**CAP1 (Adenylyl cyclase-associated protein), Chlorocebus sabaeus**

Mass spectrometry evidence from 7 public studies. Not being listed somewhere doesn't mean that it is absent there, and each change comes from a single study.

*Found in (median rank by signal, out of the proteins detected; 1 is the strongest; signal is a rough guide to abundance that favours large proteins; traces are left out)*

* COS-7 cells — rank 190 of 7900 (1 study)
* Vero E6 cells (Chlorocebus sabaeus with Severe acute respiratory syndrome coronavirus 2) — rank 230 of 2900 (6 studies, 190 to 960)
* Vero E6 cells — rank 1300 of 5100 (2 studies, 230 to 2500)